Polar metabolites and lipids in the heart of sedentary male F344 rats

This sample is heart tissue from 6-month-old male Fischer 344 rats kept as sedentary controls in an endurance treadmill training study. The controls were placed on a treadmill set to zero speed on the same schedule as the trained rats. Tissue extracts were analysed by hydrophilic interaction liquid chromatography with positive-ion mass spectrometry, which captures amino acids, acylcarnitines, choline compounds and polar lipids.

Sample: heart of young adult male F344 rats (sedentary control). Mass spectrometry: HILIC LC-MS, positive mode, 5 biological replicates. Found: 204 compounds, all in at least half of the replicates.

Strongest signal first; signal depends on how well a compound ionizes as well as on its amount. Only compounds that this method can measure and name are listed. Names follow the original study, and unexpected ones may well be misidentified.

- Phosphocholine
- Leucine
- PE P-38:7
- Phenylalanine
- Isoleucine
- Carnitine
- Valine
- CAR 2:0
- PC P-38:7
- Creatine
- PC 36:2
- ADMA
- Taurine
- PE 40:6
- Pantothenic acid
- beta-Alanine
- PE 38:6
- PE 38:4
- Glutamine
- Betaine
- SM 34:1;O2
- PC O-36:5
- Nicotinamide
- PE P-40:7
- SM with a 18:0 acyl chain
- LPC 16:0
- Glycerophosphocholine
- CAR 16:0
- PE P-38:6
- Adenosine
- SDMA
- PC O-38:6
- PE P-38:5
- CAR 18:2
- PE P-36:5
- PE 36:4
- PE 36:2
- LPC 18:0
- CAR 18:1
- SM 38:1;O2
- Arginine
- Inosine
- PE 34:2
- Biliverdin
- CAR 3:0
- PC 34:3
- Choline
- CAR DC 3:0;Me
- CAR 14:0
- PC 30:0
- CAR 4:0
- SM with a 18:1 acyl chain
- SM 40:1;O2
- Gamma-butyrobetaine
- Lysine
- PE 34:0
- Acetylcholine
- 5'-Methylthioadenosine
- N-Carbamoyl-beta-alanine
- LPC 20:4
- LPC 18:2
- CAR 4:0;OH
- GABA
- Hippuric acid
- CAR 18:0
- Carnosine
- Creatinine
- Histidine
- CAR 14:1
- Glutamic acid
- Histamine
- Xanthosine
- N-Acetylalanine
- Proline betaine
- Anserine
- Cer 18:1;O2/24:1
- CAR 12:0
- 2-Aminoisobutyric acid
- LPE 18:0
- Alanine
- 1-Methylnicotinamide
- CAR 16:0;OH
- Proline
- PC 34:4
- CAR 5:0
- Deoxycytidine
- N6,N6,N6-Trimethyllysine
- CAR 18:1;OH
- 1-Methylhistamine
- SM 34:2;O2
- PC 32:2
- LPC 22:6
- LPC 18:1
- PE P-34:3
- LPC 20:5
- Methionine sulfoxide
- LPE 18:3
- Sphingosine
- LPE 22:6
- Cytidine
- CAR 20:4
- CAR 14:2
- LPE 20:4
- Aspartic acid
- CAR 10:0
- LPC 18:3
- PC O-34:3
- Trigonelline
- Cer 18:1;O2/16:0
- PE P-36:3
- LPE 16:0
- S-Adenosylmethionine
- CAR 12:1
- Methionine
- 3-Methylhistidine
- PE P-34:2
- Hypotaurine
- N-Acetylserotonin
- N6,N6-Dimethyllysine
- CAR 3:0;DC
- Tryptophan
- Guanosine
- Asparagine
- CAR 9:0
- CAR 8:0
- LPE 20:0
- S-Adenosylhomocysteine
- N-Acetylmethionine
- Tyrosine
- 5-Methylcytidine
- N1-Acetylspermidine
- Thiamine
- NMMA
- LPC 22:5
- Citrulline
- Sphinganine
- S-Methylcysteine S-oxide
- CAR 20:0
- CAR 6:0
- 3-Guanidinopropionic acid
- Linoleoyl ethanolamide
- Allantoin
- Ribothymidine
- LPC 16:1
- 5-Methylcytosine
- Xanthine
- LPE 18:1
- Threonine
- N-Acetylornithine
- Hydroxyproline
- 4-Guanidinobutanoic acid
- CAR 5:1
- Imidazolepropionic acid
- Urocanic acid
- N4-Acetylcytidine
- Dimethylglycine
- Serotonin
- 21-Deoxycortisol
- 1-Methyladenosine
- Putrescine
- Homoarginine
- Pipecolic acid
- Glycine
- N1-Methyl-2-pyridone-5-carboxamide
- LPE 18:2
- Phytosphingosine
- LPC 14:0
- Pantothenol
- PS P-36:2
- CAR 7:0
- Glycocholic acid
- Ornithine
- N6-Acetyllysine
- CAR 26:0
- LPC 20:3
- Phenylacetylglycine
- Uric acid
- 4-Acetamidobutanoic acid
- Pro-Gly
- N-Acetylhistamine
- 7-Methylguanine
- N-alpha-Acetylarginine
- LPC 22:4
- N-Acetylaspartic acid
- Imidazoleacetic acid
- Deoxyadenosine
- LPC 24:0
- Serine
- 2-Aminoheptanoic acid
- CAR 5:0;DC
- Guanidoacetic acid
- Arachidoyl ethanolamide
- 5-Hydroxytryptophol
- N-Methylproline
- Methylguanidine
- N-Lauroylglycine
- Bilirubin — seen in 4 of 5
- N-Acetylphenylalanine
- N6-Methyllysine
- Acisoga
- Methylimidazoleacetic acid
- N-Acetylleucine
- Ala-Ala
- Glutathione

Carnitine and acetylcarnitine (CAR 2:0) rank near the top together with creatine and taurine. This reflects the heart's reliance on fatty acid oxidation and creatine-based energy buffering. Plasmalogen phospholipids such as PE P-38:7 are prominent, and peak areas are not direct measures of amount across different compounds.